VPS26C (VPS26 endosomal protein sorting factor C), Sus scrofa

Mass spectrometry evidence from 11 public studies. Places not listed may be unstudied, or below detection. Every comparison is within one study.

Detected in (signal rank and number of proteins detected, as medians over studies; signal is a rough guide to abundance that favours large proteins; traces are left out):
• artery [#1300 of 2100 (1 study)]
• lung [#2100 of 4600 (1 study)]
• jejunum [#1900 of 3500 (1 study)]
• lung [#2600 of 6100 (1 study)]
• caudate nucleus [#2400 of 5100 (1 study)]
• cerebral cortex [#2400 of 4600 (1 study)]
• kidney [#2200 of 3300 (1 study)]
• pancreas [#3400 of 6900 (1 study)]
• liver [#3200 of 5600 (1 study)]
• longissimus dorsi muscle [#3100 of 5100 (1 study)]
• pancreatic ductal organoids [#4100 of 8300 (1 study)]
• anterior pituitary cells [#4200 of 6400 (1 study)]